# COX6C domain-containing protein (cox-6c), Caenorhabditis elegans

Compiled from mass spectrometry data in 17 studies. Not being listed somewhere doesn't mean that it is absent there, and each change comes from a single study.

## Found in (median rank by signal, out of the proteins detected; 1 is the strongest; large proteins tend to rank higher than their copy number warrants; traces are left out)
- adult worm — rank 420 of 2100 (1 study)
- whole organism — rank 690 of 4500 (5 studies, 160 to 980)
- whole animal — rank 820 of 5200 (2 studies, 800 to 840)
- intestine — rank 560 of 2100 (1 study)
- L4 larva — rank 510 of 1700 (1 study)
- whole worm — rank 580 of 1400 (1 study)
- young adult — rank 910 of 3000 (2 studies, 500 to 1300)
- gonad — rank 1200 of 2500 (1 study)

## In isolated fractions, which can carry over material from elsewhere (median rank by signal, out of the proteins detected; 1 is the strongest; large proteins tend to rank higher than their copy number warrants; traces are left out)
- whole animal, polysomes — rank 540 of 2900 (1 study)
- whole-animal lysate, insoluble fraction — rank 620 of 2700 (1 study)

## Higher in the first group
- polysome fraction of Caenorhabditis elegans; GCN1 mutant vs wild type, young: 2.1-fold (n=3)
- whole wild-type Caenorhabditis elegans nematodes; urolithin A vs untreated: 2.7-fold (n=3)

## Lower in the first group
- insoluble protein aggregates from Caenorhabditis elegans; day 6 vs day 0, wild type: 1.5-fold (n=3)
- whole Caenorhabditis elegans worms; ufd-3 mutant vs wild type: 1.7-fold (n=3)
- soluble fraction of lysate from non-synchronized hsp-17 deletion Caenorhabditis elegans heated at 37 °C; added Sip1 vs no added chaperone: 2.1-fold (n=4)

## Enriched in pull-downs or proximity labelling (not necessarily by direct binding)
- streptavidin pull-downs from whole-worm lysates of Caenorhabditis elegans; SUTU-7::TurboID pull-down vs rab-3 promoter TurboID control pull-down: 6.9-fold (n=3)

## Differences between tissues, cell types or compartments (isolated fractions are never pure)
- Caenorhabditis elegans; gonad vs intestine, single-worm tissue: 4.6-fold lower (n=6)
- Caenorhabditis elegans; gonad vs intestine, tissue pooled from five worms: 6.5-fold lower (n=4)
- Caenorhabditis elegans; gonad vs intestine: 5.6-fold lower (n=3)